**Metabolites in spent culture medium of human BT-474 breast cancer cells after 24 h with DMSO vehicle**

BT-474 is a human breast cancer cell line. The cells were grown in RPMI-1640 with dialyzed fetal bovine serum and given DMSO vehicle for 24 h. The conditioned medium was extracted with methanol and measured by targeted HILIC mass spectrometry in negative ion mode.

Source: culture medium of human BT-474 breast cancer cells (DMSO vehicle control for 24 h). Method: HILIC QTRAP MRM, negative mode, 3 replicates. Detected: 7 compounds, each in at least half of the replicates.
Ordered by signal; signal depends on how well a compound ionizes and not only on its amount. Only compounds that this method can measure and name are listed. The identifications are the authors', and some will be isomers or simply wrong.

metabolite	seen_in
Glutamic acid	3/3
Asparagine	3/3
Lactic acid	3/3
Malic acid	3/3
Taurine	3/3
Citrulline	3/3
Citric acid	2/3

The list mixes nutrients supplied by the medium, such as glutamate and asparagine, with products the cells release, such as lactate from glycolysis and small amounts of malate and citrate. Signal intensities from targeted transitions are not comparable between compounds, so the ranking is only a rough guide to amounts.